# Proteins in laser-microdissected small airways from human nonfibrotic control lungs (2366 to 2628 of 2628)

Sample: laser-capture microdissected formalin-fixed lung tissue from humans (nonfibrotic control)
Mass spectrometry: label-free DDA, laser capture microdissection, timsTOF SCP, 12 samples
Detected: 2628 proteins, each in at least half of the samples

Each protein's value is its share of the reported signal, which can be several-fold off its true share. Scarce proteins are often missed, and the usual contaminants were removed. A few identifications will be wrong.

2366. Large ribosomal subunit protein mL64 (GADD45GIP1) [13 ppm, detected in 7 of 12]
2367. Mitochondrial antiviral-signaling protein (MAVS) [13 ppm, detected in 8 of 12]
2368. Protein transport protein Sec24B (SEC24B) [13 ppm, detected in 8 of 12]
2369. Chitinase-3-like protein 1 (CHI3L1) [13 ppm, detected in 8 of 12]
2370. Mucin-1 (MUC1) [13 ppm, detected in 7 of 12]
2371. SUN domain-containing protein 1 (SUN1) [13 ppm, detected in 7 of 12]
2372. Serum paraoxonase/arylesterase 2 (PON2) [13 ppm, detected in 8 of 12]
2373. Cilia- and flagella-associated protein 53 (CFAP53) [13 ppm, detected in 9 of 12]
2374. Immunoglobulin heavy variable 1-69 (IGHV1-69) [13 ppm, detected in 9 of 12]
2375. Piercer of microtubule wall 2 protein (PIERCE2) [13 ppm, detected in 9 of 12]
2376. Sperm-associated antigen 7 (SPAG7) [13 ppm, detected in 6 of 12]
2377. E1A-binding protein p400 (EP400) [13 ppm, detected in 8 of 12]
2378. Tryptase beta-2 (TPSB2) [13 ppm, detected in 7 of 12]
2379. Tetratricopeptide repeat protein 1 (TTC1) [13 ppm, detected in 7 of 12]
2380. Myosin phosphatase Rho-interacting protein (MPRIP) [13 ppm, detected in 7 of 12]
2381. Fatty acid CoA ligase Acsl3 (ACSL3) [13 ppm, detected in 9 of 12]
2382. RNA-binding protein 3 (RBM3) [13 ppm, detected in 8 of 12]
2383. Protein phosphatase 1B (PPM1B) [13 ppm, detected in 6 of 12]
2384. Tubulin alpha-8 chain (TUBA8) [13 ppm, detected in 8 of 12]
2385. Immunoglobulin heavy variable 1-18 (IGHV1-18) [13 ppm, detected in 8 of 12]
2386. Rho guanine nucleotide exchange factor 2 (ARHGEF2) [13 ppm, detected in 7 of 12]
2387. E3 ubiquitin-protein ligase RBX1 (RBX1) [13 ppm, detected in 7 of 12]
2388. Unconventional myosin-Ie (MYO1E) [13 ppm, detected in 7 of 12]
2389. Large ribosomal subunit protein bL19m (MRPL19) [13 ppm, detected in 6 of 12]
2390. Rab GTPase-binding effector protein 2 (RABEP2) [12 ppm, detected in 7 of 12]
2391. U6 snRNA-associated Sm-like protein LSm2 (LSM2) [12 ppm, detected in 8 of 12]
2392. Transcriptional coactivator YAP1 (YAP1) [12 ppm, detected in 7 of 12]
2393. ATPase WRNIP1 (WRNIP1) [12 ppm, detected in 7 of 12]
2394. Lysine-specific histone demethylase 1A (KDM1A) [12 ppm, detected in 6 of 12]
2395. Nebulette (NEBL) [12 ppm, detected in 7 of 12]
2396. Muscleblind-like protein 2 (MBNL2) [12 ppm, detected in 8 of 12]
2397. F-box/LRR-repeat protein 8 (FBXL8) [12 ppm, detected in 8 of 12]
2398. Brefeldin A-inhibited guanine nucleotide-exchange protein 3 (ARFGEF3) [12 ppm, detected in 7 of 12]
2399. Persulfide dioxygenase ETHE1, mitochondrial (ETHE1) [12 ppm, detected in 6 of 12]
2400. Aldo-keto reductase family 1 member C2 (AKR1C2) [12 ppm, detected in 7 of 12]
2401. Phosphatidylserine lipase ABHD16A (ABHD16A) [12 ppm, detected in 8 of 12]
2402. ADP-ribosylation factor-binding protein GGA1 (GGA1) [12 ppm, detected in 6 of 12]
2403. Rho guanine nucleotide exchange factor 12 (ARHGEF12) [12 ppm, detected in 8 of 12]
2404. Alpha-ketoglutarate dehydrogenase component 4 (KGD4) [12 ppm, detected in 6 of 12]
2405. Activity-dependent neuroprotector homeobox protein (ADNP) [12 ppm, detected in 9 of 12]
2406. Small ribosomal subunit protein bS6m (MRPS6) [12 ppm, detected in 8 of 12]
2407. Fascin (FSCN1) [12 ppm, detected in 7 of 12]
2408. Apolipoprotein C-III (APOC3) [12 ppm, detected in 8 of 12]
2409. Insulin-like growth factor-binding protein 7 (IGFBP7) [12 ppm, detected in 8 of 12]
2410. Cornulin (CRNN) [12 ppm, detected in 8 of 12]
2411. Ubiquitin carboxyl-terminal hydrolase 15 (USP15) [12 ppm, detected in 8 of 12]
2412. Ribose-5-phosphate isomerase (RPIA) [12 ppm, detected in 8 of 12]
2413. Guanine nucleotide-binding protein subunit alpha-13 (GNA13) [12 ppm, detected in 9 of 12]
2414. BBSome complex member BBS2 (BBS2) [12 ppm, detected in 6 of 12]
2415. Aldehyde dehydrogenase X, mitochondrial (ALDH1B1) [12 ppm, detected in 8 of 12]
2416. Beta-enolase (ENO3) [11 ppm, detected in 6 of 12]
2417. Heterogeneous nuclear ribonucleoprotein A/B (HNRNPAB) [11 ppm, detected in 8 of 12]
2418. Synaptosomal-associated protein 23 (SNAP23) [11 ppm, detected in 8 of 12]
2419. Inositol 1,4,5-trisphosphate-gated calcium channel ITPR2 (ITPR2) [11 ppm, detected in 6 of 12]
2420. Importin-5 (IPO5) [11 ppm, detected in 7 of 12]
2421. Selenoprotein F (SELENOF) [11 ppm, detected in 8 of 12]
2422. Cation-dependent mannose-6-phosphate receptor (M6PR) [11 ppm, detected in 6 of 12]
2423. Protein S100-A13 (S100A13) [11 ppm, detected in 6 of 12]
2424. Patatin-like phospholipase domain-containing protein 6 (PNPLA6) [11 ppm, detected in 8 of 12]
2425. Oxygen-regulated protein 1 (RP1) [11 ppm, detected in 9 of 12]
2426. Spartin (SPART) [11 ppm, detected in 7 of 12]
2427. Serine/arginine-rich splicing factor 5 (SRSF5) [11 ppm, detected in 8 of 12]
2428. Caspase-3 (CASP3) [11 ppm, detected in 7 of 12]
2429. Transcription elongation regulator 1 (TCERG1) [11 ppm, detected in 6 of 12]
2430. Protein enabled homolog (ENAH) [11 ppm, detected in 8 of 12]
2431. CDKN2A-interacting protein (CDKN2AIP) [11 ppm, detected in 6 of 12]
2432. Protein FAM136A (FAM136A) [11 ppm, detected in 7 of 12]
2433. Fatty acid-binding protein, adipocyte (FABP4) [11 ppm, detected in 7 of 12]
2434. Ufm1-specific protease 2 (UFSP2) [11 ppm, detected in 9 of 12]
2435. Dehydrogenase/reductase SDR family member 1 (DHRS1) [11 ppm, detected in 7 of 12]
2436. Cell adhesion molecule CEACAM5 (CEACAM5) [11 ppm, detected in 6 of 12]
2437. DnaJ homolog subfamily C member 8 (DNAJC8) [11 ppm, detected in 7 of 12]
2438. Casein kinase I isoform epsilon (CSNK1E) [11 ppm, detected in 9 of 12]
2439. Spermine synthase (SMS) [11 ppm, detected in 6 of 12]
2440. CD99 antigen (CD99) [11 ppm, detected in 8 of 12]
2441. Alanyl-tRNA editing protein Aarsd1 (AARSD1) [11 ppm, detected in 7 of 12]
2442. Aminoacylase-1 (ACY1) [11 ppm, detected in 7 of 12]
2443. Beta-2-syntrophin (SNTB2) [11 ppm, detected in 6 of 12]
2444. High mobility group nucleosome-binding domain-containing protein 4 (HMGN4) [11 ppm, detected in 8 of 12]
2445. Interleukin-37 (IL37) [11 ppm, detected in 8 of 12]
2446. Transmembrane emp24 domain-containing protein 4 (TMED4) [11 ppm, detected in 7 of 12]
2447. Selenocysteine-specific elongation factor (EEFSEC) [11 ppm, detected in 6 of 12]
2448. Pyruvate dehydrogenase phosphatase regulatory subunit, mitochondrial (PDPR) [11 ppm, detected in 6 of 12]
2449. Coiled-coil domain-containing protein 9 (CCDC9) [11 ppm, detected in 8 of 12]
2450. Tumor protein D52 (TPD52) [11 ppm, detected in 6 of 12]
2451. Eukaryotic translation initiation factor 2A (EIF2A) [11 ppm, detected in 7 of 12]
2452. Prostatic acid phosphatase (ACP3) [11 ppm, detected in 6 of 12]
2453. Cilia- and flagella-associated protein 44 (CFAP44) [11 ppm, detected in 8 of 12]
2454. Translation initiation factor eIF2B subunit beta (EIF2B2) [11 ppm, detected in 7 of 12]
2455. YLP motif-containing protein 1 (YLPM1) [11 ppm, detected in 7 of 12]
2456. SUN domain-containing protein 2 (SUN2) [11 ppm, detected in 7 of 12]
2457. Outer dense fiber protein 2 (ODF2) [11 ppm, detected in 6 of 12]
2458. Iron-sulfur clusters transporter ABCB7, mitochondrial (ABCB7) [10 ppm, detected in 7 of 12]
2459. Centrosomal protein of 164 kDa (CEP164) [10 ppm, detected in 6 of 12]
2460. Napsin-A (NAPSA) [10 ppm, detected in 7 of 12]
2461. Cell adhesion molecule CEACAM6 (CEACAM6) [10 ppm, detected in 6 of 12]
2462. Actin-related protein 2/3 complex subunit 1B (ARPC1B) [10 ppm, detected in 9 of 12]
2463. Ankyrin repeat domain-containing protein 54 (ANKRD54) [10 ppm, detected in 7 of 12]
2464. BRISC complex subunit Abraxas 2 (ABRAXAS2) [10 ppm, detected in 7 of 12]
2465. Dynein axonemal heavy chain 1 (DNAH1) [10 ppm, detected in 7 of 12]
2466. Serine/threonine-protein kinase 24 (STK24) [10 ppm, detected in 6 of 12]
2467. Beta-centractin (ACTR1B) [10 ppm, detected in 9 of 12]
2468. Ornithine aminotransferase, mitochondrial (OAT) [10 ppm, detected in 6 of 12]
2469. Epidermal growth factor receptor kinase substrate 8 (EPS8) [10 ppm, detected in 6 of 12]
2470. Phospholipase A-2-activating protein (PLAA) [9.9 ppm, detected in 8 of 12]
2471. Antigen peptide transporter 1 (TAP1) [9.9 ppm, detected in 6 of 12]
2472. Thyroid receptor-interacting protein 11 (TRIP11) [9.9 ppm, detected in 6 of 12]
2473. Hsp70-binding protein 1 (HSPBP1) [9.8 ppm, detected in 6 of 12]
2474. Transmembrane anterior posterior transformation protein 1 homolog (TAPT1) [9.8 ppm, detected in 7 of 12]
2475. Transferrin receptor protein 1 (TFRC) [9.8 ppm, detected in 7 of 12]
2476. Echinoderm microtubule-associated protein-like 3 (EML3) [9.8 ppm, detected in 6 of 12]
2477. PRA1 family protein 3 (ARL6IP5) [9.8 ppm, detected in 6 of 12]
2478. E3 ubiquitin-protein ligase BRE1A (RNF20) [9.7 ppm, detected in 6 of 12]
2479. Peptide-N(4)-(N-acetyl-beta-glucosaminyl)asparagine amidase (NGLY1) [9.7 ppm, detected in 6 of 12]
2480. EMILIN-1 (EMILIN1) [9.7 ppm, detected in 7 of 12]
2481. Serine--tRNA ligase, mitochondrial (SARS2) [9.7 ppm, detected in 8 of 12]
2482. Small ribosomal subunit protein uS7m (MRPS7) [9.6 ppm, detected in 6 of 12]
2483. Vacuolar protein sorting-associated protein 52 homolog (VPS52) [9.5 ppm, detected in 8 of 12]
2484. Importin subunit alpha-7 (KPNA6) [9.4 ppm, detected in 6 of 12]
2485. Inosine triphosphate pyrophosphatase (ITPA) [9.4 ppm, detected in 9 of 12]
2486. Insulin-like growth factor 1 receptor (IGF1R) [9.4 ppm, detected in 7 of 12]
2487. rRNA 2'-O-methyltransferase fibrillarin (FBL) [9.3 ppm, detected in 6 of 12]
2488. Mitogen-activated protein kinase kinase kinase kinase 3 (MAP4K3) [9.3 ppm, detected in 6 of 12]
2489. Bifunctional peptidase and (3S)-lysyl hydroxylase JMJD7 (JMJD7) [9.3 ppm, detected in 6 of 12]
2490. Short-chain dehydrogenase/reductase 3 (DHRS3) [9.3 ppm, detected in 7 of 12]
2491. Nuclear pore complex protein Nup214 (NUP214) [9.3 ppm, detected in 7 of 12]
2492. Vang-like protein 1 (VANGL1) [9.2 ppm, detected in 7 of 12]
2493. Cleavage stimulation factor subunit 1 (CSTF1) [9.2 ppm, detected in 7 of 12]
2494. Fibulin-1 (FBLN1) [9.2 ppm, detected in 6 of 12]
2495. Pre-mRNA-processing factor 40 homolog A (PRPF40A) [9.2 ppm, detected in 6 of 12]
2496. Acetyl-coenzyme A synthetase, cytoplasmic (ACSS2) [9.2 ppm, detected in 8 of 12]
2497. Selenoprotein H (SELENOH) [9.2 ppm, detected in 7 of 12]
2498. Pleckstrin homology domain-containing family F member 2 (PLEKHF2) [9.2 ppm, detected in 7 of 12]
2499. Vacuolar protein sorting-associated protein 4A (VPS4A) [9.1 ppm, detected in 6 of 12]
2500. NudC domain-containing protein 2 (NUDCD2) [9.1 ppm, detected in 8 of 12]
2501. DnaJ homolog subfamily A member 3, mitochondrial (DNAJA3) [9 ppm, detected in 7 of 12]
2502. GTPase HRas (HRAS) [9 ppm, detected in 8 of 12]
2503. Mitochondrial import receptor subunit TOM40 homolog (TOMM40) [9 ppm, detected in 7 of 12]
2504. Pre-mRNA-splicing factor SYF1 (XAB2) [8.9 ppm, detected in 8 of 12]
2505. Galactokinase (GALK1) [8.9 ppm, detected in 6 of 12]
2506. Nephrocystin-1 (NPHP1) [8.9 ppm, detected in 6 of 12]
2507. Spectrin beta chain, erythrocytic (SPTB) [8.8 ppm, detected in 7 of 12]
2508. 26S proteasome non-ATPase regulatory subunit 12 (PSMD12) [8.8 ppm, detected in 6 of 12]
2509. Serine/threonine-protein kinase PAK 4 (PAK4) [8.8 ppm, detected in 6 of 12]
2510. Protein NipSnap homolog 3A (NIPSNAP3A) [8.8 ppm, detected in 6 of 12]
2511. Immunoglobulin heavy constant gamma 4 (IGHG4) [8.7 ppm, detected in 6 of 12]
2512. Sperm flagellar protein 1 (SPEF1) [8.7 ppm, detected in 6 of 12]
2513. Adapter molecule crk (CRK) [8.7 ppm, detected in 6 of 12]
2514. Caveolin-1 (CAV1) [8.7 ppm, detected in 6 of 12]
2515. Actin-binding LIM protein 1 (ABLIM1) [8.7 ppm, detected in 6 of 12]
2516. Integrin beta-2 (ITGB2) [8.6 ppm, detected in 6 of 12]
2517. Prothrombin (F2) [8.5 ppm, detected in 6 of 12]
2518. Dynein light chain Tctex-type 1 (DYNLT1) [8.5 ppm, detected in 8 of 12]
2519. Carotenoid-cleaving dioxygenase, mitochondrial (BCO2) [8.5 ppm, detected in 7 of 12]
2520. Endoplasmic reticulum-Golgi intermediate compartment protein 3 (ERGIC3) [8.5 ppm, detected in 6 of 12]
2521. Chloride intracellular channel protein 3 (CLIC3) [8.4 ppm, detected in 6 of 12]
2522. PRKC apoptosis WT1 regulator protein (PAWR) [8.4 ppm, detected in 6 of 12]
2523. VPS35 endosomal protein-sorting factor-like (VPS35L) [8.3 ppm, detected in 8 of 12]
2524. Probable inactive peptidyl-prolyl cis-trans isomerase-like 6 (PPIL6) [8.3 ppm, detected in 7 of 12]
2525. Ankyrin repeat domain-containing protein 65 (ANKRD65) [8.2 ppm, detected in 6 of 12]
2526. Adenylyltransferase and sulfurtransferase MOCS3 (MOCS3) [8.2 ppm, detected in 6 of 12]
2527. Exosome complex exonuclease RRP44 (DIS3) [8.2 ppm, detected in 7 of 12]
2528. PDZ and LIM domain protein 5 (PDLIM5) [8.2 ppm, detected in 6 of 12]
2529. Haloacid dehalogenase-like hydrolase domain-containing protein 3 (HDHD3) [8.2 ppm, detected in 7 of 12]
2530. Lysophosphatidylcholine acyltransferase 2 (LPCAT2) [8.2 ppm, detected in 6 of 12]
2531. ATP synthase F(0) complex subunit f, mitochondrial (ATP5MF) [8.1 ppm, detected in 6 of 12]
2532. YTH domain-containing family protein 2 (YTHDF2) [8.1 ppm, detected in 8 of 12]
2533. Carnitine O-palmitoyltransferase 2, mitochondrial (CPT2) [8 ppm, detected in 6 of 12]
2534. Leucyl-cystinyl aminopeptidase (LNPEP) [8 ppm, detected in 6 of 12]
2535. NADPH-dependent 3-demethoxyubiquinone 3-hydroxylase, mitochondrial (COQ7) [7.9 ppm, detected in 6 of 12]
2536. Ras-related protein R-Ras2 (RRAS2) [7.8 ppm, detected in 6 of 12]
2537. NLR family member X1 (NLRX1) [7.8 ppm, detected in 6 of 12]
2538. Ubiquitin-like protein 3 (UBL3) [7.8 ppm, detected in 6 of 12]
2539. Actin nucleation-promoting factor WASL (WASL) [7.8 ppm, detected in 6 of 12]
2540. Gamma-interferon-inducible protein 16 (IFI16) [7.8 ppm, detected in 6 of 12]
2541. Partner of Y14 and mago (PYM1) [7.7 ppm, detected in 6 of 12]
2542. Protein MON2 homolog (MON2) [7.7 ppm, detected in 6 of 12]
2543. Voltage-gated hydrogen channel 1 (HVCN1) [7.6 ppm, detected in 8 of 12]
2544. Cilia- and flagella-associated protein 91 (CFAP91) [7.6 ppm, detected in 6 of 12]
2545. Huntingtin-interacting protein 1-related protein (HIP1R) [7.6 ppm, detected in 7 of 12]
2546. Protein FAM107B (FAM107B) [7.5 ppm, detected in 6 of 12]
2547. 4'-phosphopantetheine phosphatase (PANK4) [7.5 ppm, detected in 6 of 12]
2548. Cilia- and flagella- associated protein 210 (CFAP210) [7.4 ppm, detected in 8 of 12]
2549. Threonine synthase-like 1 (THNSL1) [7.3 ppm, detected in 6 of 12]
2550. Centrosomal protein of 83 kDa (CEP83) [7.3 ppm, detected in 6 of 12]
2551. Protein phosphatase inhibitor 2 (PPP1R2) [7.2 ppm, detected in 7 of 12]
2552. Ribosomal protein S6 kinase alpha-5 (RPS6KA5) [7.2 ppm, detected in 6 of 12]
2553. Outer dynein arm-docking complex subunit 2 (ODAD2) [7.2 ppm, detected in 7 of 12]
2554. Factor VII-activating protease (HABP2) [7.1 ppm, detected in 6 of 12]
2555. NAD kinase 2, mitochondrial (NADK2) [7 ppm, detected in 6 of 12]
2556. Reticulon-1 (RTN1) [7 ppm, detected in 6 of 12]
2557. Dynein axonemal assembly factor 9 (DNAAF9) [7 ppm, detected in 6 of 12]
2558. Dynamin-1-like protein (DNM1L) [6.9 ppm, detected in 7 of 12]
2559. Septin-8 (SEPTIN8) [6.9 ppm, detected in 6 of 12]
2560. Haloacid dehalogenase-like hydrolase domain-containing 5 (HDHD5) [6.9 ppm, detected in 7 of 12]
2561. Mucin-4 (MUC4) [6.9 ppm, detected in 6 of 12]
2562. Protein FAM98C (FAM98C) [6.8 ppm, detected in 6 of 12]
2563. Transcription initiation factor IIA subunit 1 (GTF2A1) [6.7 ppm, detected in 6 of 12]
2564. Cilia- and flagella-associated protein 263 (CFAP263) [6.7 ppm, detected in 6 of 12]
2565. Guanosine-3',5'-bis(diphosphate) 3'-pyrophosphohydrolase MESH1 (HDDC3) [6.7 ppm, detected in 6 of 12]
2566. Rho-related GTP-binding protein RhoC (RHOC) [6.7 ppm, detected in 6 of 12]
2567. GPI-anchor transamidase component PIGS (PIGS) [6.6 ppm, detected in 6 of 12]
2568. Cilia- and flagella-associated protein 90 (CFAP90) [6.6 ppm, detected in 7 of 12]
2569. Cathelicidin antimicrobial peptide (CAMP) [6.6 ppm, detected in 6 of 12]
2570. Protein transport protein Sec24A (SEC24A) [6.6 ppm, detected in 6 of 12]
2571. Ras-related protein Rab-12 (RAB12) [6.6 ppm, detected in 6 of 12]
2572. DNA repair protein XRCC1 (XRCC1) [6.6 ppm, detected in 6 of 12]
2573. Chromobox protein homolog 5 (CBX5) [6.5 ppm, detected in 7 of 12]
2574. Large ribosomal subunit protein uL23m (MRPL23) [6.5 ppm, detected in 7 of 12]
2575. Serine/threonine-protein kinase OSR1 (OXSR1) [6.5 ppm, detected in 7 of 12]
2576. Kelch-like protein 18 (KLHL18) [6.5 ppm, detected in 7 of 12]
2577. Helicase MOV-10 (MOV10) [6.5 ppm, detected in 7 of 12]
2578. CDGSH iron-sulfur domain-containing protein 2 (CISD2) [6.4 ppm, detected in 7 of 12]
2579. Alpha-1,2-mannosyltransferase ALG9 (ALG9) [6.4 ppm, detected in 6 of 12]
2580. THO complex subunit 7 (THOC7) [6.4 ppm, detected in 6 of 12]
2581. ADP-ribosylation factor-like protein 6-interacting protein 4 (ARL6IP4) [6.3 ppm, detected in 6 of 12]
2582. Overexpressed in colon carcinoma 1 protein (OCC1) [6.3 ppm, detected in 6 of 12]
2583. Golgi to ER traffic protein 4 homolog (GET4) [6.3 ppm, detected in 6 of 12]
2584. Immunoglobulin heavy variable 4-61 (IGHV4-61) [6.3 ppm, detected in 6 of 12]
2585. Cilia- and flagella-associated protein 99 (CFAP99) [6.2 ppm, detected in 6 of 12]
2586. Cilia- and flagella-associated protein 70 (CFAP70) [6.2 ppm, detected in 8 of 12]
2587. DNA-directed RNA polymerases I, II, and III subunit RPABC3 (POLR2H) [6.2 ppm, detected in 6 of 12]
2588. Syntenin-1 (SDCBP) [6 ppm, detected in 6 of 12]
2589. Kynureninase (KYNU) [6 ppm, detected in 6 of 12]
2590. PGAP2-interacting protein (CWH43) [5.9 ppm, detected in 6 of 12]
2591. Rabankyrin-5 (ANKFY1) [5.9 ppm, detected in 6 of 12]
2592. Squalene synthase (FDFT1) [5.8 ppm, detected in 6 of 12]
2593. Protein RCC2 (RCC2) [5.8 ppm, detected in 6 of 12]
2594. Ankyrin repeat domain-containing protein 35 (ANKRD35) [5.7 ppm, detected in 7 of 12]
2595. Peptidylprolyl isomerase domain and WD repeat-containing protein 1 (PPWD1) [5.7 ppm, detected in 6 of 12]
2596. Polypeptide N-acetylgalactosaminyltransferase 3 (GALNT3) [5.6 ppm, detected in 6 of 12]
2597. p53 apoptosis effector related to PMP-22 (PERP) [5.5 ppm, detected in 6 of 12]
2598. Solute carrier family 22 member 4 (SLC22A4) [5.4 ppm, detected in 6 of 12]
2599. Nidogen-1 (NID1) [5.3 ppm, detected in 7 of 12]
2600. Tapasin-related protein (TAPBPL) [5.3 ppm, detected in 6 of 12]
2601. COP9 signalosome complex subunit 6 (COPS6) [5.1 ppm, detected in 6 of 12]
2602. HEAT repeat-containing protein 5B (HEATR5B) [5.1 ppm, detected in 6 of 12]
2603. U2 snRNP-associated SURP motif-containing protein (U2SURP) [5 ppm, detected in 6 of 12]
2604. Jupiter microtubule associated homolog 1 (JPT1) [5 ppm, detected in 6 of 12]
2605. Kallikrein-1 (KLK1) [5 ppm, detected in 6 of 12]
2606. MARCKS-related protein (MARCKSL1) [4.9 ppm, detected in 6 of 12]
2607. Phosphoenolpyruvate carboxykinase [GTP], mitochondrial (PCK2) [4.9 ppm, detected in 6 of 12]
2608. Lys-63-specific deubiquitinase BRCC36 (BRCC3) [4.9 ppm, detected in 6 of 12]
2609. Sulfotransferase 2B1 (SULT2B1) [4.8 ppm, detected in 7 of 12]
2610. Methionine aminopeptidase 2 (METAP2) [4.8 ppm, detected in 7 of 12]
2611. Retinoic acid receptor responder protein 1 (RARRES1) [4.7 ppm, detected in 6 of 12]
2612. Epidermal growth factor receptor substrate 15-like 1 (EPS15L1) [4.7 ppm, detected in 6 of 12]
2613. Epidermal growth factor receptor substrate 15 (EPS15) [4.7 ppm, detected in 6 of 12]
2614. U4/U6 small nuclear ribonucleoprotein Prp4 (PRPF4) [4.6 ppm, detected in 6 of 12]
2615. Cyclin-dependent kinase 9 (CDK9) [4.6 ppm, detected in 6 of 12]
2616. Flavin-containing monooxygenase 5 (FMO5) [4.6 ppm, detected in 6 of 12]
2617. Arf-GAP domain and FG repeat-containing protein 1 (AGFG1) [4.5 ppm, detected in 6 of 12]
2618. FUN14 domain-containing protein 2 (FUNDC2) [4.5 ppm, detected in 6 of 12]
2619. Azurocidin (AZU1) [4.3 ppm, detected in 6 of 12]
2620. DnaJ homolog subfamily C member 13 (DNAJC13) [4.3 ppm, detected in 7 of 12]
2621. Coiled-coil domain-containing protein 8 (CCDC8) [4.3 ppm, detected in 6 of 12]
2622. Inter-alpha-trypsin inhibitor heavy chain H2 (ITIH2) [4.1 ppm, detected in 6 of 12]
2623. Pantothenate kinase 2, mitochondrial (PANK2) [3.6 ppm, detected in 6 of 12]
2624. CCR4-NOT transcription complex subunit 2 (CNOT2) [3.5 ppm, detected in 6 of 12]
2625. Ubiquitin/ISG15-conjugating enzyme E2 L6 (UBE2L6) [3.5 ppm, detected in 6 of 12]
2626. Inositol 1,4,5-trisphosphate-gated calcium channel ITPR1 (ITPR1) [3.5 ppm, detected in 6 of 12]
2627. Ras-related GTP-binding protein C (RRAGC) [3.4 ppm, detected in 6 of 12]
2628. Caspase-7 (CASP7) [3.3 ppm, detected in 6 of 12]